Uncharacterized protein (ZMO1763) in Zymomonas mobilis

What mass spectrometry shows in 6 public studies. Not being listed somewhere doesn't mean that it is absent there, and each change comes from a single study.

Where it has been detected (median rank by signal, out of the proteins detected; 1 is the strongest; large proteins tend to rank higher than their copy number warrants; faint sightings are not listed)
  cultured cells  #500 of 1500 (6 studies, 330 to 580)

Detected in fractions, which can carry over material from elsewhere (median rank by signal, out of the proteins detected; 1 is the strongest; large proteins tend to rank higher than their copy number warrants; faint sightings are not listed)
  cultured cells, culture medium  #260 of 1200 (1 study)

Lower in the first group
  extracellular fraction (culture supernatant) of Zymomonas mobilis ZM4 expressing Caulobacter crescentus glycosyl hydrolase GH3; cellobiose-adapted growth vs glucose growth: 3.6-fold (n=3)
  extracellular fraction (culture supernatant) of Zymomonas mobilis ZM4 expressing Caulobacter crescentus glycosyl hydrolase GH3; sucrose-adapted growth vs glucose growth: 2-fold (n=3)